Triticum aestivum LOC123092727 Chorismate synthase

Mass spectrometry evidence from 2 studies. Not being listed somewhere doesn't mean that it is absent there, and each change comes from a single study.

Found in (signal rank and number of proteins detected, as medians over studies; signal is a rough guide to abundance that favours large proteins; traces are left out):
  leaf | rank 620 of 4100 (1 study)
  root | rank 2800 of 6100 (1 study)

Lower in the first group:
  drought (20% PEG-6000, 8 days) vs control, in leaves of hydroponically grown wheat seedlings (cultivar Leningradskaya 6): 1.4× (n=3)